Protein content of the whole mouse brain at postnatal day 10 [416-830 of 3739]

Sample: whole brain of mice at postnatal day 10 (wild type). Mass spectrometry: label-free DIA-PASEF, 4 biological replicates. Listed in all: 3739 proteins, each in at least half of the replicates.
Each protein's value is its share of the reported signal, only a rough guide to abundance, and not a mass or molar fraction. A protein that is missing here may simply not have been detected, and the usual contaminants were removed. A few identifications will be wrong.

rank	gene	description	abundance (ppm)
416	Rab1b	Ras-related protein Rab-1B	370
417	Dnm1l	Dynamin-1-like protein	370
418	Rpl14	Large ribosomal subunit protein eL14	370
419	Smap1	Stromal membrane-associated protein 1	370
420	Cotl1	Coactosin-like protein	370
421	Arpc1a	Actin-related protein 2/3 complex subunit 1A	370
422	Sh3gl1	Endophilin-A2	370
423	P4hb	Protein disulfide-isomerase	370
424	Ndufc2	NADH dehydrogenase [ubiquinone] 1 subunit C2	360
425	Nrxn1	Neurexin-1	360
426	Capza2	F-actin-capping protein subunit alpha-2	360
427	Rps6	Small ribosomal subunit protein eS6	360
428	Slc32a1	Vesicular inhibitory amino acid transporter	360
429	Mtpn	Myotrophin	360
430	Cyfip1	Cytoplasmic FMR1-interacting protein 1	360
431	Psma7	Proteasome subunit alpha type-7	360
432	Rpl31	Large ribosomal subunit protein eL31	350
433	Sfpq	Splicing factor, proline- and glutamine-rich	350
434	Eif4a2	Eukaryotic initiation factor 4A-II	350
435	L1cam	Neural cell adhesion molecule L1	350
436	Prkar2b	cAMP-dependent protein kinase type II-beta regulatory subunit	350
437	Ptprz1	Receptor-type tyrosine-protein phosphatase zeta	350
438	Dbn1	Drebrin	350
439	Acly	ATP-citrate synthase	350
440	Dctn2	Dynactin subunit 2	350
441	Myo5a	Unconventional myosin-Va	350
442	Rufy3	Protein RUFY3	350
443	Ndufs8	NADH dehydrogenase [ubiquinone] iron-sulfur protein 8, mitochondrial	350
444	Pdxp	Chronophin	350
445	Set	Protein SET	350
446	Rpl9	Large ribosomal subunit protein uL6	340
447	Opa1	Dynamin-like GTPase OPA1, mitochondrial	340
448	Atp5mk	ATP synthase F(0) complex subunit k, mitochondrial	340
449	Ppp1ca	Serine/threonine-protein phosphatase PP1-alpha catalytic subunit	340
450	Nipsnap1	Protein NipSnap homolog 1	340
451	Nckap1	Nck-associated protein 1	340
452	Vapa	Vesicle-associated membrane protein-associated protein A	340
453	Aldh1l1	Cytosolic 10-formyltetrahydrofolate dehydrogenase	330
454	Gls	Glutaminase kidney isoform, mitochondrial	330
455	Nap1l1	Nucleosome assembly protein 1-like 1	330
456	Ndufa8	NADH dehydrogenase [ubiquinone] 1 alpha subcomplex subunit 8	330
457	Purb	Transcriptional regulator protein Pur-beta	330
458	Ppa1	Inorganic pyrophosphatase	330
459	Mgst3	Glutathione S-transferase 3, mitochondrial	330
460	Akr1a1	Aldo-keto reductase family 1 member A1	330
461	Rps2	Small ribosomal subunit protein uS5	330
462	Etfa	Electron transfer flavoprotein subunit alpha, mitochondrial	330
463	Pafah1b3	Platelet-activating factor acetylhydrolase IB subunit alpha1	330
464	Idh1	Isocitrate dehydrogenase [NADP] cytoplasmic	330
465	Cct4	T-complex protein 1 subunit delta	330
466	Pafah1b1	Platelet-activating factor acetylhydrolase IB subunit beta	320
467	Pfn2	Profilin-2	320
468	Srsf3	Serine/arginine-rich splicing factor 3	320
469	Rps7	Small ribosomal subunit protein eS7	320
470	Pak1	Serine/threonine-protein kinase PAK 1	320
471	Calr	Calreticulin	320
472	Fabp3	Fatty acid-binding protein, heart	320
473	Katnal1	Katanin p60 ATPase-containing subunit A-like 1	320
474	Tomm70	Mitochondrial import receptor subunit TOM70	320
475	Glrx3	Glutaredoxin-3	310
476	Coro1c	Coronin-1C	310
477	Macroh2a1	Core histone macro-H2A.1	310
478	Atp5pd	ATP synthase peripheral stalk subunit d, mitochondrial	310
479	Mtatp8	ATP synthase F(0) complex subunit 8	310
480	Slc12a5	Solute carrier family 12 member 5	310
481	Mpc2	Mitochondrial pyruvate carrier 2	310
482	Rab10	Ras-related protein Rab-10	310
483	Rps8	Small ribosomal subunit protein eS8	310
484	Gpm6b	Neuronal membrane glycoprotein M6-b	310
485	Phb1	Prohibitin 1	310
486	Pura	Transcriptional activator protein Pur-alpha	310
487	Acat2	Acetyl-CoA acetyltransferase, cytosolic	310
488	Plxnc1	Plexin-C1	300
489	St13	Hsc70-interacting protein	300
490	Rap2a	Ras-related protein Rap-2a	300
491	Plcb1	1-phosphatidylinositol 4,5-bisphosphate phosphodiesterase beta-1	300
492	Tnr	Tenascin-R	300
493	Plpp3	Phospholipid phosphatase 3	300
494	Ncam2	Neural cell adhesion molecule 2	300
495	Psmc2	26S proteasome regulatory subunit 7	300
496	Ppib	Peptidyl-prolyl cis-trans isomerase B	300
497	Rpl6	Large ribosomal subunit protein eL6	300
498	Atp6v1d	V-type proton ATPase subunit D	300
499	Pitpna	Phosphatidylinositol transfer protein alpha isoform	300
500	Rpl13a	Large ribosomal subunit protein uL13	300
501	Caskin1	Caskin-1	300
502	Sv2b	Synaptic vesicle glycoprotein 2B	300
503	Pld3	5'-3' exonuclease PLD3	290
504	Arl6ip5	PRA1 family protein 3	290
505	Psmc5	26S proteasome regulatory subunit 8	290
506	Atp1b3	Sodium/potassium-transporting ATPase subunit beta-3	290
507	Phgdh	D-3-phosphoglycerate dehydrogenase	290
508	Actn4	Alpha-actinin-4	290
509	Dlg2	Disks large homolog 2	290
510	Blmh	Bleomycin hydrolase	290
511	Npm1	Nucleophosmin	290
512	Srcin1	SRC kinase signaling inhibitor 1	290
513	Fkbp2	Peptidyl-prolyl cis-trans isomerase FKBP2	290
514	Uqcrb	Cytochrome b-c1 complex subunit 7	290
515	Lmnb1	Lamin-B1	290
516	Cct2	T-complex protein 1 subunit beta	290
517	Pc	Pyruvate carboxylase, mitochondrial	280
518	Cadm2	Cell adhesion molecule 2	280
519	Fasn	Fatty acid synthase	280
520	Tppp3	Tubulin polymerization-promoting protein family member 3	280
521	Nefh	Neurofilament heavy polypeptide	280
522	Epb41l2	Band 4.1-like protein 2	280
523	Lin7a	Protein lin-7 homolog A	280
524	Dync1li1	Cytoplasmic dynein 1 light intermediate chain 1	280
525	Glod4	Glyoxalase domain-containing protein 4	280
526	Erp29	Endoplasmic reticulum resident protein 29	280
527	Kctd12	BTB/POZ domain-containing protein KCTD12	280
528	Psmc3	26S proteasome regulatory subunit 6A	280
529	Rpl17	Large ribosomal subunit protein uL22	280
530	Tf	Serotransferrin	280
531	Uqcrh	Cytochrome b-c1 complex subunit 6, mitochondrial	280
532	Sars1	Serine--tRNA ligase, cytoplasmic	280
533	Actr1b	Beta-centractin	270
534	Agk	Acylglycerol kinase, mitochondrial	270
535	Rala	Ras-related protein Ral-A	270
536	Gria2	Glutamate receptor 2	270
537	Apoo	MICOS complex subunit Mic26	270
538	Vim	Vimentin	270
539	Nsfl1c	NSFL1 cofactor p47	270
540	Nudt3	Diphosphoinositol polyphosphate phosphohydrolase 1	270
541	Atp5pb	ATP synthase peripheral stalk subunit b, mitochondrial	270
542	Syncrip	Heterogeneous nuclear ribonucleoprotein Q	270
543	Fus	RNA-binding protein FUS	270
544	Cst3	Cystatin-C	270
545	Rps4x	Small ribosomal subunit protein eS4	270
546	Hnrnpc	Heterogeneous nuclear ribonucleoproteins C1/C2	270
547	Pcp2	Purkinje cell protein 2	270
548	Cct5	T-complex protein 1 subunit epsilon	260
549	Rab3c	Ras-related protein Rab-3C	260
550	Dars1	Aspartate--tRNA ligase, cytoplasmic	260
551	Ndufb3	NADH dehydrogenase [ubiquinone] 1 beta subcomplex subunit 3	260
552	Eef1b	Elongation factor 1-beta	260
553	Kif5c	Kinesin heavy chain isoform 5C	260
554	Pea15	Astrocytic phosphoprotein PEA-15	260
555	Ctnna2	Catenin alpha-2	260
556	Myh10	Myosin-10	260
557	Omg	Oligodendrocyte-myelin glycoprotein	260
558	Gnb2	Guanine nucleotide-binding protein G(I)/G(S)/G(T) subunit beta-2	260
559	Alcam	CD166 antigen	260
560	Myl6	Myosin light polypeptide 6	260
561	Add1	Alpha-adducin	260
562	Ppp3cb	Serine/threonine-protein phosphatase 2B catalytic subunit beta isoform	260
563	Bcan	Brevican core protein	260
564	Eif4h	Eukaryotic translation initiation factor 4H	260
565	Ndufab1	Acyl carrier protein, mitochondrial	260
566	Hp1bp3	Heterochromatin protein 1-binding protein 3	260
567	Cplx1	Complexin-1	260
568	Septin6	Septin-6	250
569	Igsf8	Immunoglobulin superfamily member 8	250
570	Rtn1	Reticulon-1	250
571	Actr1a	Alpha-centractin	250
572	Ncl	Nucleolin	250
573	Dynlrb1	Dynein light chain roadblock-type 1	250
574	Psmd13	26S proteasome non-ATPase regulatory subunit 13	250
575	Brk1	Protein BRICK1	250
576	Aak1	AP2-associated protein kinase 1	250
577	Rps19	Small ribosomal subunit protein eS19	250
578	Cadps2	Calcium-dependent secretion activator 2	250
579	Ddost	Dolichyl-diphosphooligosaccharide--protein glycosyltransferase 48 kDa subunit	250
580	Gstp1	Glutathione S-transferase P 1	250
581	Psma2	Proteasome subunit alpha type-2	250
582	Chmp6	Charged multivesicular body protein 6	250
583	Tardbp	TAR DNA-binding protein 43	250
584	Etfb	Electron transfer flavoprotein subunit beta	250
585	Dmxl2	DmX-like protein 2	250
586	Psma5	Proteasome subunit alpha type-5	240
587	Aldh2	Aldehyde dehydrogenase, mitochondrial	240
588	Ddx3x	ATP-dependent RNA helicase DDX3X	240
589	Lancl2	LanC-like protein 2	240
590	Tpm1	Tropomyosin alpha-1 chain	240
591	Map2k1	Dual specificity mitogen-activated protein kinase kinase 1	240
592	Nav1	Neuron navigator 1	240
593	Pbrm1	Protein polybromo-1	240
594	Ddx39a	ATP-dependent RNA helicase DDX39A	240
595	Pdia6	Protein disulfide-isomerase A6	240
596	Rbmxl1	RNA binding motif protein, X-linked-like-1	240
597	Cd81	CD81 antigen	240
598	Gprin1	G protein-regulated inducer of neurite outgrowth 1	240
599	Pabpc1	Polyadenylate-binding protein 1	240
600	Skp1	S-phase kinase-associated protein 1	240
601	Ahcyl1	S-adenosylhomocysteine hydrolase-like protein 1	230
602	Rpl12	Large ribosomal subunit protein uL11	230
603	Lasp1	LIM and SH3 domain protein 1	230
604	Add2	Beta-adducin	230
605	Rps20	Small ribosomal subunit protein uS10	230
606	Hpcal4	Hippocalcin-like protein 4	230
607	Hpcal1	Hippocalcin-like protein 1	230
608	Camk2g	Calcium/calmodulin-dependent protein kinase type II subunit gamma	230
609	Rap2b	Ras-related protein Rap-2b	230
610	Ppp1r9b	Neurabin-2	230
611	Psma1	Proteasome subunit alpha type-1	230
612	Asrgl1	Isoaspartyl peptidase/L-asparaginase	230
613	Cox6b1	Cytochrome c oxidase subunit 6B1	230
614	Spr	Sepiapterin reductase	230
615	Syt5	Synaptotagmin-5	230
616	Cttn	Src substrate cortactin	230
617	Qdpr	Dihydropteridine reductase	230
618	Eif2b5	Translation initiation factor eIF2B subunit epsilon	230
619	Ndufs6	NADH dehydrogenase [ubiquinone] iron-sulfur protein 6, mitochondrial	230
620	Nrcam	Neuronal cell adhesion molecule	230
621	Hnrnpdl	Heterogeneous nuclear ribonucleoprotein D-like	230
622	Psma6	Proteasome subunit alpha type-6	230
623	Auh	Methylglutaconyl-CoA hydratase, mitochondrial	230
624	Sar1b	Small COPII coat GTPase SAR1B	220
625	Hdhd2	Haloacid dehalogenase-like hydrolase domain-containing protein 2	220
626	Acsbg1	Long-chain-fatty-acid--CoA ligase ACSBG1	220
627	Synj1	Synaptojanin-1	220
628	Pdxk	Pyridoxal kinase	220
629	Csnk2a1	Casein kinase II subunit alpha	220
630	Phyhip	Phytanoyl-CoA hydroxylase-interacting protein	220
631	Esd	S-formylglutathione hydrolase	220
632	Letm1	Mitochondrial proton/calcium exchanger protein	220
633	Sh3bgrl3	SH3 domain-binding glutamic acid-rich-like protein 3	220
634	Dctn1	Dynactin subunit 1	220
635	Pgls	6-phosphogluconolactonase	220
636	Cdc37	Hsp90 co-chaperone Cdc37	220
637	Epb41l1	Band 4.1-like protein 1	220
638	Pgm1	Phosphoglucomutase-1	220
639	Psmb2	Proteasome subunit beta type-2	220
640	Mrpl12	Large ribosomal subunit protein bL12m	220
641	Acaa1a	3-ketoacyl-CoA thiolase A, peroxisomal	220
642	Ndufb4	NADH dehydrogenase [ubiquinone] 1 beta subcomplex subunit 4	220
643	Rps15a	Small ribosomal subunit protein uS8	220
644	Rhoa	Transforming protein RhoA	220
645	Kcnma1	Calcium-activated potassium channel subunit alpha-1	220
646	Prkar2a	cAMP-dependent protein kinase type II-alpha regulatory subunit	220
647	Ndufa2	NADH dehydrogenase [ubiquinone] 1 alpha subcomplex subunit 2	220
648	Cds2	Phosphatidate cytidylyltransferase 2	220
649	Gfap	Glial fibrillary acidic protein	220
650	Naxe	NAD(P)H-hydrate epimerase	220
651	Scn2a	Sodium channel protein type 2 subunit alpha	220
652	Glrx	Glutaredoxin-1	220
653	Hnrnpul2	Heterogeneous nuclear ribonucleoprotein U-like protein 2	220
654	Cpne6	Copine-6	220
655	Cap2	Adenylyl cyclase-associated protein 2	220
656	Ndufs4	NADH dehydrogenase [ubiquinone] iron-sulfur protein 4, mitochondrial	210
657	Cyrib	CYFIP-related Rac1 interactor B	210
658	Eif1/Eif1b	Eukaryotic translation initiation factor 1	210
659	Rdx	Radixin	210
660	S100b	Protein S100-B	210
661	Rpl10a	Large ribosomal subunit protein uL1	210
662	Tollip	Toll-interacting protein	210
663	Tmod2	Tropomodulin-2	210
664	Taldo1	Transaldolase	210
665	Pfkl	ATP-dependent 6-phosphofructokinase, liver type	210
666	Cyria	CYFIP-related Rac1 interactor A	210
667	Arl3	ADP-ribosylation factor-like protein 3	210
668	Psma4	Proteasome subunit alpha type-4	210
669	Hsd17b10	3-hydroxyacyl-CoA dehydrogenase type-2	210
670	Gars1	Glycine--tRNA ligase	210
671	Paics	Bifunctional phosphoribosylaminoimidazole carboxylase/phosphoribosylaminoimidazole succinocarboxamide synthetase	210
672	Bin1	Myc box-dependent-interacting protein 1	210
673	Ndufb10	NADH dehydrogenase [ubiquinone] 1 beta subcomplex subunit 10	210
674	Aldh7a1	Alpha-aminoadipic semialdehyde dehydrogenase	210
675	Nipsnap3b	Protein NipSnap homolog 3B	210
676	Pcbp1	Poly(rC)-binding protein 1	210
677	Slc25a10	Mitochondrial dicarboxylate carrier	210
678	Ola1	Obg-like ATPase 1	210
679	Arpc3	Actin-related protein 2/3 complex subunit 3	210
680	Tpt1	Translationally-controlled tumor protein	200
681	Gmfb	Glia maturation factor beta	200
682	Strap	Serine-threonine kinase receptor-associated protein	200
683	Ppp1cb	Serine/threonine-protein phosphatase PP1-beta catalytic subunit	200
684	Fis1	Mitochondrial fission 1 protein	200
685	Cd200	OX-2 membrane glycoprotein	200
686	Cacna2d1	Voltage-dependent calcium channel subunit alpha-2/delta-1	200
687	Slc8a2	Sodium/calcium exchanger 2	200
688	Cpne9	Copine-9	200
689	Psmb1	Proteasome subunit beta type-1	200
690	Gatd3	Glutamine amidotransferase-like class 1 domain-containing protein 3, mitochondrial	200
691	Sh3bgrl	Adapter Sh3bgrl	200
692	Ppp1r7	Protein phosphatase 1 regulatory subunit 7	200
693	Elavl1	ELAV-like protein 1	200
694	Cap1	Adenylyl cyclase-associated protein 1	200
695	Mtch2	Mitochondrial carrier homolog 2	200
696	Ppid	Peptidyl-prolyl cis-trans isomerase D	200
697	Lgalsl	Galectin-related protein	200
698	Aqp4	Aquaporin-4	200
699	Map2k4	Dual specificity mitogen-activated protein kinase kinase 4	200
700	Fbxo2	F-box only protein 2	200
701	Hsd17b12	Very-long-chain 3-oxoacyl-CoA reductase	200
702	Srsf2	Serine/arginine-rich splicing factor 2	200
703	Psmc6	26S proteasome regulatory subunit 10B	200
704	Hyou1	Hypoxia up-regulated protein 1	200
705	Ttyh1	Protein tweety homolog 1	200
706	Snap47	Synaptosomal-associated protein 47	190
707	Hnrnpl	Heterogeneous nuclear ribonucleoprotein L	190
708	Tbl2	Transducin beta-like protein 2	190
709	Ykt6	Synaptobrevin homolog YKT6	190
710	Bcat1	Branched-chain-amino-acid aminotransferase, cytosolic	190
711	Usp14	Ubiquitin carboxyl-terminal hydrolase 14	190
712	Nf1	Neurofibromin	190
713	Hadhb	Trifunctional enzyme subunit beta, mitochondrial	190
714	Cndp2	Cytosolic non-specific dipeptidase	190
715	Pgm2l1	Glucose 1,6-bisphosphate synthase	190
716	Dld	Dihydrolipoyl dehydrogenase, mitochondrial	190
717	Phyhipl	Phytanoyl-CoA hydroxylase-interacting protein-like	190
718	Ddx39b	Spliceosome RNA helicase Ddx39b	190
719	Gnas	Guanine nucleotide-binding protein G(s) subunit alpha isoforms short	190
720	Psmc1	26S proteasome regulatory subunit 4	190
721	Ranbp1	Ran-specific GTPase-activating protein	190
722	Cltb	Clathrin light chain B	190
723	Rab18	Ras-related protein Rab-18	190
724	Rpn1	Dolichyl-diphosphooligosaccharide--protein glycosyltransferase subunit 1	190
725	Prmt1	Protein arginine N-methyltransferase 1	190
726	Khsrp	Far upstream element-binding protein 2	190
727	Kif2a	Kinesin-like protein KIF2A	190
728	Cbr1	Carbonyl reductase [NADPH] 1	190
729	Acadl	Long-chain specific acyl-CoA dehydrogenase, mitochondrial	190
730	Ndufa12	NADH dehydrogenase [ubiquinone] 1 alpha subcomplex subunit 12	190
731	Nfasc	Neurofascin	180
732	Acp1	Low molecular weight phosphotyrosine protein phosphatase	180
733	Hspa2	Heat shock-related 70 kDa protein 2	180
734	Dync1li2	Cytoplasmic dynein 1 light intermediate chain 2	180
735	Gnb5	Guanine nucleotide-binding protein subunit beta-5	180
736	Psmd11	26S proteasome non-ATPase regulatory subunit 11	180
737	Tecr	Very-long-chain enoyl-CoA reductase	180
738	Prkcg	Protein kinase C gamma type	180
739	Rpl22	Large ribosomal subunit protein eL22	180
740	Rpl38	Large ribosomal subunit protein eL38	180
741	Rims1	Regulating synaptic membrane exocytosis protein 1	180
742	Macroh2a2	Core histone macro-H2A.2	180
743	Myef2	Myelin expression factor 2	180
744	Carmil1	F-actin-uncapping protein LRRC16A	180
745	Rpl3	Large ribosomal subunit protein uL3	180
746	Wasf1	Actin-binding protein WASF1	180
747	Epn2	Epsin-2	180
748	Camk4	Calcium/calmodulin-dependent protein kinase type IV	180
749	Sdha	Succinate dehydrogenase [ubiquinone] flavoprotein subunit, mitochondrial	180
750	Ssb	Lupus La protein homolog	180
751	Gnai1	Guanine nucleotide-binding protein G(i) subunit alpha-1	180
752	Rpl7	Large ribosomal subunit protein uL30	180
753	Stx1a	Syntaxin-1A	180
754	Atp6v1g2	V-type proton ATPase subunit G 2	180
755	Them4	Acyl-coenzyme A thioesterase THEM4	180
756	Get3	ATPase GET3	180
757	Aars1	Alanine--tRNA ligase, cytoplasmic	180
758	Gmps	GMP synthase [glutamine-hydrolyzing]	180
759	Lta4h	Leukotriene A-4 hydrolase	180
760	Psmd7	26S proteasome non-ATPase regulatory subunit 7	180
761	Trim28	Transcription intermediary factor 1-beta	180
762	Naca	Nascent polypeptide-associated complex subunit alpha, muscle-specific form	180
763	Calu	Calumenin	180
764	Srm	Spermidine synthase	180
765	Ptges2	Prostaglandin E synthase 2	180
766	Acot13	Acyl-coenzyme A thioesterase 13	180
767	Pgp	Glycerol-3-phosphate phosphatase	180
768	Nt5c	5'(3')-deoxyribonucleotidase, cytosolic type	180
769	Plec	Plectin	180
770	Ctnnb1	Catenin beta-1	180
771	Cyc1	Cytochrome c1, heme protein, mitochondrial	180
772	Lrrc57	Leucine-rich repeat-containing protein 57	180
773	Echs1	Enoyl-CoA hydratase, mitochondrial	180
774	Hsbp1	Heat shock factor-binding protein 1	180
775	Ppp1r1b	Protein phosphatase 1 regulatory subunit 1B	170
776	Pgd	6-phosphogluconate dehydrogenase, decarboxylating	170
777	Hnrnpm	Heterogeneous nuclear ribonucleoprotein M	170
778	Hnrnpab	Heterogeneous nuclear ribonucleoprotein A/B	170
779	Nceh1	Neutral cholesterol ester hydrolase 1	170
780	Clta	Clathrin light chain A	170
781	Epha4	Ephrin type-A receptor 4	170
782	Idh3g	Isocitrate dehydrogenase [NAD] subunit gamma 1, mitochondrial	170
783	Slc6a1	Sodium- and chloride-dependent GABA transporter 1	170
784	Tomm22	Mitochondrial import receptor subunit TOM22 homolog	170
785	Cadm1	Cell adhesion molecule 1	170
786	Ndufb7	NADH dehydrogenase [ubiquinone] 1 beta subcomplex subunit 7	170
787	Psmb3	Proteasome subunit beta type-3	170
788	Ndufa11	NADH dehydrogenase [ubiquinone] 1 alpha subcomplex subunit 11	170
789	Arl8a	ADP-ribosylation factor-like protein 8A	170
790	Ipo7	Importin-7	170
791	Ptgr2	Prostaglandin reductase 2	170
792	Gabrb2	Gamma-aminobutyric acid receptor subunit beta-2	170
793	Timm13	Mitochondrial import inner membrane translocase subunit Tim13	170
794	Ahcyl2	Putative adenosylhomocysteinase 3	170
795	Dlg4	Disks large homolog 4	170
796	Rpl21	Large ribosomal subunit protein eL21	170
797	Anks1b	Ankyrin repeat and sterile alpha motif domain-containing protein 1B	170
798	Sgip1	SH3-containing GRB2-like protein 3-interacting protein 1	170
799	Slc25a1	Tricarboxylate transport protein, mitochondrial	170
800	Csrp1	Cysteine and glycine-rich protein 1	170
801	Prep	Prolyl endopeptidase	170
802	Ndufb11	NADH dehydrogenase [ubiquinone] 1 beta subcomplex subunit 11, mitochondrial	170
803	Nherf1	Na(+)/H(+) exchange regulatory cofactor NHE-RF1	170
804	Txn2	Thioredoxin, mitochondrial	170
805	Ppp2r2a	Serine/threonine-protein phosphatase 2A 55 kDa regulatory subunit B alpha isoform	170
806	Ndufb9	NADH dehydrogenase [ubiquinone] 1 beta subcomplex subunit 9	170
807	Psd3	PH and SEC7 domain-containing protein 3	170
808	Apoe	Apolipoprotein E	160
809	Syt2	Synaptotagmin-2	160
810	Hspa4l	Heat shock 70 kDa protein 4L	160
811	Pvalb	Parvalbumin alpha	160
812	Psma3	Proteasome subunit alpha type-3	160
813	Nlgn3	Neuroligin-3	160
814	Hnrnph2	Heterogeneous nuclear ribonucleoprotein H2	160
815	Acsl6	Long-chain-fatty-acid--CoA ligase 6	160
816	Tmem65	Transmembrane protein 65	160
817	Gria3	Glutamate receptor 3	160
818	Pdp1	[Pyruvate dehydrogenase [acetyl-transferring]]-phosphatase 1, mitochondrial	160
819	Cyb5b	Cytochrome b5 type B	160
820	Hid1	Protein HID1	160
821	Cpe	Carboxypeptidase E	160
822	Ddx1	ATP-dependent RNA helicase DDX1	160
823	Ubqln2	Ubiquilin-2	160
824	Rnpep	Aminopeptidase B	160
825	Nars1	Asparagine--tRNA ligase, cytoplasmic	160
826	Bsg	Basigin	160
827	Ehd1	EH domain-containing protein 1	160
828	Gja1	Gap junction alpha-1 protein	160
829	Arpc5l	Actin-related protein 2/3 complex subunit 5-like protein	160
830	Xpnpep1	Xaa-Pro aminopeptidase 1	160